Title: PA3445 – Solute-binding protein family 3/N-terminal domain-containing protein in Pseudomonas aeruginosa

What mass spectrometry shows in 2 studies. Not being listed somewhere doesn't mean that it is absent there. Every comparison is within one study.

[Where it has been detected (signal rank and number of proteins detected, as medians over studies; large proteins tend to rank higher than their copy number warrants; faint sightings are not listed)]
cultured cells; no. 1700 of 3500 (2 studies, 1600 to 1700)

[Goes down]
oxaborole-resistant mutant 5 vs wild type [Pseudomonas aeruginosa cultured in LB medium to early stationary phase]: 1.9× (n=4)
oxaborole-resistant mutant 7 vs wild type [Pseudomonas aeruginosa cultured in LB medium to early stationary phase]: 2× (n=4)